RFC5 – Replication factor C subunit 5, Chlorocebus sabaeus [A0A0D9S4D2]

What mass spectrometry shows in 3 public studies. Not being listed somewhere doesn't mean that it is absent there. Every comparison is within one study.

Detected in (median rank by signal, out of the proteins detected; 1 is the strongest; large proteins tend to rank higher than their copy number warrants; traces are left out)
  Vero E6 cells (Chlorocebus sabaeus with Severe acute respiratory syndrome coronavirus 2) — rank 1600 of 5300 (2 studies, 1500 to 1600)
  Vero E6 cells — rank 1700 of 6100 (1 study)
  COS-7 cells — rank 2000 of 7900 (1 study)